Staphylococcus aureus SAOUHSC_02724 (Uncharacterized protein)

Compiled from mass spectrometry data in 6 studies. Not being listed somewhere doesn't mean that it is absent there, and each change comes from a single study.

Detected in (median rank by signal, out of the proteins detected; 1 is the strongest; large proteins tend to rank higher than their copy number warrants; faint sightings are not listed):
cultured cells	rank 640 of 1400 (5 studies, 460 to 710)

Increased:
3.13 µM I16 vs DMSO, exponential phase — Staphylococcus aureus NCTC 8325 cultures in exponential growth phase — 13× (n=3)
3.13 µM I16 vs DMSO, stationary phase — Staphylococcus aureus NCTC 8325 cultures in stationary growth phase — 3.2× (n=3)